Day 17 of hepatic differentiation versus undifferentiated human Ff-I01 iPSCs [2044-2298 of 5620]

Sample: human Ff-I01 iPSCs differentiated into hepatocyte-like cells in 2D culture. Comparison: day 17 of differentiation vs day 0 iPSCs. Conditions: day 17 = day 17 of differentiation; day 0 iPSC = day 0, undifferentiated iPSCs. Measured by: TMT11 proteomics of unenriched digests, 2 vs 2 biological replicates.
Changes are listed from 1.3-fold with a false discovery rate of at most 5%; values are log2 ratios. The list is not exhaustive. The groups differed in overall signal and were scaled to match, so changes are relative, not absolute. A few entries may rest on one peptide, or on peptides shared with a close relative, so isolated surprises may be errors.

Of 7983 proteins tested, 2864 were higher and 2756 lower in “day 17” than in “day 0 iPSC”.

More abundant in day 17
- ATP2B4 Plasma membrane calcium-transporting ATPase 4; +2.5
- CARD19 Caspase recruitment domain-containing protein 19; +2.5
- SGSH N-sulphoglucosamine sulphohydrolase; +2.5
- PITX2 Pituitary homeobox 2; +2.5
- TMEM167A Protein kish-A; +2.5
- CNPY2 Protein canopy homolog 2; +2.5
- ACOT13 Acyl-coenzyme A thioesterase 13; +2.5
- SUCO SUN domain-containing ossification factor; +2.5
- VTI1A Vesicle transport through interaction with t-SNAREs homolog 1A; +2.5
- DTNA Dystrobrevin alpha; +2.5
- HMGCR 3-hydroxy-3-methylglutaryl-coenzyme A reductase; +2.5
- MANBA Beta-mannosidase; +2.5
- ZNF613 Zinc finger protein 613; +2.5
- FZD5 Frizzled-5; +2.5
- DEPTOR DEP domain-containing mTOR-interacting protein; +2.5
- SYS1 Protein SYS1 homolog; +2.5
- ALG9 Alpha-1,2-mannosyltransferase ALG9; +2.5
- REEP1 Receptor expression-enhancing protein; +2.5
- EFR3A Protein EFR3 homolog A; +2.5
- STON2 Stonin-2; +2.5
- GOPC Golgi-associated PDZ and coiled-coil motif-containing protein; +2.5
- MPDU1 Mannose-P-dolichol utilization defect 1 protein; +2.5
- ZNF512B Zinc finger protein 512B; +2.5
- DBT Lipoamide acyltransferase component of branched-chain alpha-keto acid dehydrogenase complex, mitochondrial; +2.5
- CDC42EP1 Cdc42 effector protein 1; +2.5
- PLA2G12A Group XIIA secretory phospholipase A2; +2.5
- UQCRFS1 Cytochrome b-c1 complex subunit Rieske, mitochondrial; +2.5
- PRKAR2A cAMP-dependent protein kinase type II-alpha regulatory subunit; +2.5
- KGD4 Alpha-ketoglutarate dehydrogenase component 4; +2.5
- DENND2C DENN domain-containing protein 2C; +2.5
- MAN1B1 Endoplasmic reticulum mannosyl-oligosaccharide 1,2-alpha-mannosidase; +2.5
- H2AX Histone H2AX; +2.5
- PRKCD Protein kinase C delta type; +2.5
- GATD3 Glutamine amidotransferase-like class 1 domain-containing protein 3, mitochondrial; +2.5
- SLC49A4 Solute carrier family 49 member 4; +2.5
- TMED7 Transmembrane emp24 domain-containing protein 7; +2.5
- PSEN1 Presenilin-1; +2.5
- RAB14 Ras-related protein Rab-14; +2.5
- HYOU1 Hypoxia up-regulated protein 1; +2.5
- SPR Sepiapterin reductase; +2.5
- GXYLT1 Glucoside xylosyltransferase 1; +2.5
- GUK1 Guanylate kinase; +2.5
- ELMOD2 ELMO domain-containing protein 2; +2.5
- FBXO2 F-box only protein 2; +2.4
- ZSCAN22 Zinc finger and SCAN domain-containing protein 22; +2.4
- ARRB1 Beta-arrestin-1; +2.4
- HSD17B12 Very-long-chain 3-oxoacyl-CoA reductase; +2.4
- ENTPD4 Ectonucleoside triphosphate diphosphohydrolase 4; +2.4
- UGGT2 UDP-glucose:glycoprotein glucosyltransferase 2; +2.4
- SLC39A4 Zinc transporter ZIP4; +2.4
- CTNNA1 Catenin alpha-1; +2.4
- MRPL30 Large ribosomal subunit protein uL30m; +2.4
- NUCB1 Nucleobindin-1; +2.4
- ALG11 GDP-Man:Man(3)GlcNAc(2)-PP-Dol alpha-1,2-mannosyltransferase; +2.4
- SARM1 NAD(+) hydrolase SARM1; +2.4
- SLC39A11 Zinc transporter ZIP11; +2.4
- ATP2B3 Plasma membrane calcium-transporting ATPase 3; +2.4
- CANX Calnexin; +2.4
- CALU Calumenin; +2.4
- EDEM2 alpha-1,2-Mannosidase; +2.4
- PXMP2 Peroxisomal membrane protein 2; +2.4
- ORAI1 Calcium release-activated calcium channel protein 1; +2.4
- RAB5IF GEL complex subunit OPTI; +2.4
- ITGB6 Integrin beta; +2.4
- RHBDD2 Rhomboid domain-containing protein 2; +2.4
- MROH1 Maestro heat-like repeat-containing protein family member 1; +2.4
- GPR89A Golgi pH regulator A; +2.4
- NDUFB2 NADH dehydrogenase [ubiquinone] 1 beta subcomplex subunit 2, mitochondrial; +2.4
- DLG1 Disks large homolog 1; +2.4
- SIRT2 NAD-dependent protein deacetylase sirtuin-2; +2.4
- ATAD3B ATPase family AAA domain-containing protein 3B; +2.4
- DIPK2A Divergent protein kinase domain 2A; +2.4
- ACOT8 Acyl-coenzyme A thioesterase 8; +2.4
- MIGA2 Mitoguardin 2; +2.4
- DUOX2 Dual oxidase 2; +2.4
- RHBDD3 Rhomboid domain-containing protein 3; +2.4
- VKORC1L1 Vitamin K epoxide reductase complex subunit 1-like protein 1; +2.4
- SDF2 Stromal cell-derived factor 2; +2.4
- ATP2A2 Sarcoplasmic/endoplasmic reticulum calcium ATPase 2; +2.4
- GNG5 Guanine nucleotide-binding protein G(I)/G(S)/G(O) subunit gamma-5; +2.4
- NOMO1 BOS complex subunit NOMO1; +2.4
- ANTKMT Adenine nucleotide translocase lysine N-methyltransferase; +2.4
- CNNM3 Metal transporter CNNM3; +2.4
- FAM20C Extracellular serine/threonine protein kinase FAM20C; +2.4
- PARP9 Protein mono-ADP-ribosyltransferase PARP9; +2.4
- CYP20A1 Cytochrome P450 20A1; +2.4
- SLC12A4 Solute carrier family 12 member 4; +2.4
- IDH3G Isocitrate dehydrogenase [NAD] subunit gamma, mitochondrial; +2.4
- MYO5B Unconventional myosin-Vb; +2.4
- SMO Protein smoothened; +2.4
- PECAM1 Platelet endothelial cell adhesion molecule; +2.4
- HINT2 Adenosine 5'-monophosphoramidase HINT2; +2.4
- JTB Protein JTB; +2.4
- KDELR1 ER lumen protein-retaining receptor 1; +2.4
- TBC1D24 TBC1 domain family member 24; +2.4
- GHDC GH3 domain-containing protein; +2.4
- SACM1L Phosphatidylinositol-3-phosphatase SAC1; +2.4
- LSS Lanosterol synthase; +2.4
- ATAD3A ATPase family AAA domain-containing protein 3A; +2.4
- SCO1 Protein SCO1 homolog, mitochondrial; +2.4
- ERP29 Endoplasmic reticulum resident protein 29; +2.4
- SCCPDH Saccharopine dehydrogenase-like oxidoreductase; +2.4
- ST3GAL1 CMP-N-acetylneuraminate-beta-galactosamide-alpha-2,3-sialyltransferase 1; +2.4
- HTATIP2 Protein HTATIP2; +2.4
- MMAB Corrinoid adenosyltransferase MMAB; +2.4
- AFG1L AFG1-like ATPase; +2.4
- CBX8 Chromobox protein homolog 8; +2.4
- RMDN3 Regulator of microtubule dynamics protein 3; +2.4
- FASTK Fas-activated serine/threonine kinase; +2.4
- SFXN4 Sideroflexin-4; +2.4
- MECP2 Methyl-CpG-binding protein 2; +2.4
- AP5Z1 AP-5 complex subunit zeta-1; +2.4
- DCUN1D3 DCN1-like protein 3; +2.4
- JAGN1 Protein jagunal homolog 1; +2.4
- MCUR1 Mitochondrial calcium uniporter regulator 1; +2.4
- TXNDC5 Thioredoxin domain-containing protein 5; +2.4
- YES1 Non-specific protein-tyrosine kinase; +2.4
- RAB2A Ras-related protein Rab-2A; +2.4
- SUMF1 Formylglycine-generating enzyme; +2.4
- HADHB Trifunctional enzyme subunit beta, mitochondrial; +2.4
- STX5 Syntaxin-5; +2.4
- COL18A1 Collagen alpha-1(XVIII) chain; +2.4
- GRPEL1 GrpE protein homolog 1, mitochondrial; +2.4
- PACSIN3 Protein kinase C and casein kinase substrate in neurons protein 3; +2.4
- CHSY3 Chondroitin sulfate synthase 3; +2.4
- NBEAL1 Neurobeachin-like protein 1; +2.4
- SUMF2 Sulfatase-modifying factor 2; +2.4

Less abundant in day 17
- UBE2R2 Ubiquitin-conjugating enzyme E2 R2; -2.0
- PNO1 RNA-binding protein PNO1; -2.0
- PGM2L1 Glucose 1,6-bisphosphate synthase; -2.0
- ARMC6 Armadillo repeat-containing protein 6; -2.0
- NSMCE4A Non-structural maintenance of chromosomes element 4 homolog A; -2.0
- RAD51D DNA repair protein RAD51 homolog 4; -2.0
- CMIP C-Maf-inducing protein; -2.0
- C5orf22 UPF0489 protein C5orf22; -2.0
- PKNOX1 Homeobox protein PKNOX1; -2.0
- KIF1A Kinesin-like protein KIF1A; -2.0
- HAUS6 HAUS augmin-like complex subunit 6; -2.0
- FUBP1 Far upstream element-binding protein 1; -2.0
- TBCE Tubulin-specific chaperone E; -2.0
- DRAP1 Dr1-associated corepressor; -2.0
- MED30 Mediator of RNA polymerase II transcription subunit 30; -2.0
- ZRANB2 Zinc finger Ran-binding domain-containing protein 2; -2.0
- KIF23 Kinesin-like protein KIF23; -2.0
- GTF2I General transcription factor II-I; -2.0
- RIMOC1 RAB7A-interacting MON1-CCZ1 complex subunit 1; -2.0
- MARCKSL1 MARCKS-related protein; -2.0
- NME1-NME2 Nucleoside diphosphate kinase; -2.0
- IQGAP3 Ras GTPase-activating-like protein IQGAP3; -2.0
- UBE4B Ubiquitin conjugation factor E4 B; -2.0
- GPALPP1 GPALPP motifs-containing protein 1; -2.0
- SINHCAF SIN3-HDAC complex-associated factor; -2.0
- GGPS1 Geranylgeranyl pyrophosphate synthase; -2.0
- EIF4E2 Eukaryotic translation initiation factor 4E type 2; -2.0
- NMRAL1 NmrA-like family domain-containing protein 1; -2.0
- TTC5 Tetratricopeptide repeat protein 5; -2.0
- RPAP2 Putative RNA polymerase II subunit B1 CTD phosphatase RPAP2; -2.0
- TXNL4A Thioredoxin-like protein 4A; -2.0
- HSPA4 Heat shock 70 kDa protein 4; -2.0
- POLR2M DNA-directed RNA polymerase II subunit GRINL1A, isoforms 4/5; -2.0
- CDCA8 Borealin; -2.0
- CROCC Rootletin; -2.0
- NEDD1 Protein NEDD1; -2.0
- C9orf78 Splicing factor C9orf78; -2.0
- SOX13 Transcription factor SOX-13; -2.0
- CBX1 Chromobox protein homolog 1; -2.0
- FABP3 Fatty acid-binding protein, heart; -2.0
- DNAAF2 Protein kintoun; -2.0
- IPO8 Importin-8; -2.0
- FBXO7 F-box only protein 7; -2.0
- SERBP1 SERPINE1 mRNA-binding protein 1; -2.0
- HGH1 Protein HGH1 homolog; -2.0
- STAT1 Signal transducer and activator of transcription 1-alpha/beta; -2.0
- TARBP1 tRNA (guanosine(18)-2'-O)-methyltransferase TARBP1; -2.0
- KHDC4 KH homology domain-containing protein 4; -2.0
- CAND1 Cullin-associated NEDD8-dissociated protein 1; -2.0
- UBE2V2 Ubiquitin-conjugating enzyme E2 variant 2; -2.0
- TXNL1 Thioredoxin-like protein 1; -2.0
- AVEN Cell death regulator Aven; -2.0
- PITHD1 PITH domain-containing protein 1; -2.0
- PIN4 Peptidyl-prolyl cis-trans isomerase NIMA-interacting 4; -2.0
- RNF20 E3 ubiquitin-protein ligase BRE1A; -2.0
- MAD2L1 Mitotic spindle assembly checkpoint protein MAD2A; -2.0
- PNISR Arginine/serine-rich protein PNISR; -2.0
- REPIN1 DNA-binding protein REPIN1; -2.0
- SAP30 Histone deacetylase complex subunit SAP30; -2.0
- JRK Jerky protein homolog; -2.0
- PHF21A PHD finger protein 21A; -2.0
- YJU2 Splicing factor YJU2; -2.0
- WAC WW domain-containing adapter protein with coiled-coil; -2.0
- RPL38 Large ribosomal subunit protein eL38; -2.0
- KSR1 Kinase suppressor of Ras 1; -2.0
- CDC34 Ubiquitin-conjugating enzyme E2 R1; -2.0
- PIH1D1 PIH1 domain-containing protein 1; -2.0
- SALL4 Sal-like protein 4; -2.0
- APOBEC3C DNA dC->dU-editing enzyme APOBEC-3C; -2.0
- CIT Citron Rho-interacting kinase; -2.0
- ARHGDIA Rho GDP-dissociation inhibitor 1; -2.0
- RACGAP1 Rac GTPase-activating protein 1; -2.0
- ZMIZ2 Zinc finger MIZ domain-containing protein 2; -1.9
- NCOA2 Nuclear receptor coactivator 2; -1.9
- HEATR3 HEAT repeat-containing protein 3; -1.9
- PSMA4 Proteasome subunit alpha type-4; -1.9
- RPGRIP1L Protein fantom; -1.9
- BTF3L4 Transcription factor BTF3 homolog 4; -1.9
- PCBP1 Poly(rC)-binding protein 1; -1.9
- GON7 EKC/KEOPS complex subunit GON7; -1.9
- CAPRIN1 Caprin-1; -1.9
- KCMF1 E3 ubiquitin-protein ligase KCMF1; -1.9
- MEX3C RNA-binding E3 ubiquitin-protein ligase MEX3C; -1.9
- NRBP1 Nuclear receptor-binding protein; -1.9
- RECQL4 ATP-dependent DNA helicase Q4; -1.9
- SCRN2 Secernin-2; -1.9
- BTAF1 TATA-binding protein-associated factor 172; -1.9
- TRIT1 tRNA dimethylallyltransferase; -1.9
- SRA1 Steroid receptor RNA activator 1; -1.9
- CCT3 T-complex protein 1 subunit gamma; -1.9
- ATG3 Ubiquitin-like-conjugating enzyme ATG3; -1.9
- C11orf68 UPF0696 protein C11orf68; -1.9
- NEK3 Serine/threonine-protein kinase Nek3; -1.9
- SLIT2 Slit homolog 2 protein; -1.9
- LSM4 U6 snRNA-associated Sm-like protein LSm4; -1.9
- KLF16 Krueppel-like factor 16; -1.9
- TERF1 Telomeric repeat-binding factor 1; -1.9
- PAPSS1 Bifunctional 3'-phosphoadenosine 5'-phosphosulfate synthase 1; -1.9
- MAP1LC3B Microtubule-associated proteins 1A/1B light chain 3B; -1.9
- HSF1 Heat shock factor protein 1; -1.9
- PAXX Protein PAXX; -1.9
- CCT6A T-complex protein 1 subunit zeta; -1.9
- DUS1L tRNA-dihydrouridine(16/17) synthase [NAD(P)(+)]-like; -1.9
- PREPL Prolyl endopeptidase-like; -1.9
- TSR3 18S rRNA aminocarboxypropyltransferase; -1.9
- TPRKB EKC/KEOPS complex subunit TPRKB; -1.9
- CSNK2A1 Casein kinase II subunit alpha; -1.9
- SYN1 Synapsin-1; -1.9
- TBCC Tubulin-specific chaperone C; -1.9
- RNF2 E3 ubiquitin-protein ligase RING2; -1.9
- EIF3K Eukaryotic translation initiation factor 3 subunit K; -1.9
- TAF1A TATA box-binding protein-associated factor RNA polymerase I subunit A; -1.9
- PAWR PRKC apoptosis WT1 regulator protein; -1.9
- UBXN7 UBX domain-containing protein 7; -1.9
- PPP2R1A Serine/threonine-protein phosphatase 2A 65 kDa regulatory subunit A alpha isoform; -1.9
- MDC1 Mediator of DNA damage checkpoint protein 1; -1.9
- MUTYH Adenine DNA glycosylase; -1.9
- G6PD Glucose-6-phosphate 1-dehydrogenase; -1.9
- SLBP Histone RNA hairpin-binding protein; -1.9
- CDC16 Cell division cycle protein 16 homolog; -1.9
- GNPDA1 Glucosamine-6-phosphate deaminase 1; -1.9
- PSMF1 Proteasome inhibitor PI31 subunit; -1.9
- JADE3 Protein Jade-3; -1.9
- NSFL1C NSFL1 cofactor p47; -1.9
- DNMT3A DNA (cytosine-5)-methyltransferase 3A; -1.9
- ZPR1 Zinc finger protein ZPR1; -1.9
- HEATR6 HEAT repeat-containing protein 6; -1.9
- TOB2 Protein Tob2; -1.9